# BT_0906 – VWFA domain-containing protein, Bacteroides thetaiotaomicron

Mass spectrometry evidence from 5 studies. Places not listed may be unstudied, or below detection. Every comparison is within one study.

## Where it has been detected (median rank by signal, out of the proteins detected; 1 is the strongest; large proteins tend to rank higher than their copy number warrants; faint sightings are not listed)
  cultured cells: no. 690 of 1900 (4 studies, 540 to 810)
  cultured cells (Bacteroides thetaiotaomicron with Agathobacter rectalis): no. 780 of 2000 (1 study)

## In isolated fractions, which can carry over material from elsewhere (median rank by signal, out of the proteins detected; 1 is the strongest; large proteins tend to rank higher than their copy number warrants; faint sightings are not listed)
  cultured cells, membranes: no. 200 of 3200 (1 study)